Title: Microglial proteome 30 days after cortical impact with stem-cell vesicle treatment versus sham in 3-month-old mice

Three-month-old male C57BL/6 mice received a controlled cortical impact brain injury, followed 48 hours later by 20 µg of intranasal small extracellular vesicles from human adipose-derived stem cells. These vesicles are being tested as a cell-free anti-inflammatory therapy. After 30 days, microglia sorted from the injured-side hemisphere were compared with microglia from sham-operated mice.

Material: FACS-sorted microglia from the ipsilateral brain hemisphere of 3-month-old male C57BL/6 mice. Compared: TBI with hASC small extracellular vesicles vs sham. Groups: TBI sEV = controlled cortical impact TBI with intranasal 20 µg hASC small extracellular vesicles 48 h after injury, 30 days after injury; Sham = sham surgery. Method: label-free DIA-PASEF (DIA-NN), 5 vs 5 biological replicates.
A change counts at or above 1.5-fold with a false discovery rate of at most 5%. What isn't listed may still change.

Of 6140 proteins compared, 6 were higher and none lower in “TBI sEV” than in “Sham”.

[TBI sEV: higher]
Ferritin light chain 1 (Ftl1) [P29391]: 27x, 5/5 agree, q=5e-06; Ferritin heavy chain (Fth1) [P09528]: 11x, 5/5 agree, q=0.0004; Interferon-activable protein 204 (Ifi204) [P0DOV2]: 2.7x, 5/5 agree, q=0.009; Pyrin and HIN domain-containing protein 1 (Pyhin1) [Q8BV49]: 2.5x, 5/5 agree, q=0.007.

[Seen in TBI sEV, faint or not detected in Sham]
H-2 class II histocompatibility antigen, A-B alpha chain (H2-Aa) [P14434]: 4/5 replicates; Origin recognition complex subunit 6 (Orc6) [Q9WUJ8]: 5/5 replicates.

Ferritin light and heavy chains are strongly raised, pointing to iron storage in microglia near the lesion. The interferon-inducible HIN-200 family proteins Ifi204 and Pyhin1 also rise. The MHC class II chain H-2 Aa was detected in injured, treated mice but not in sham mice, which may point to antigen-presenting activation.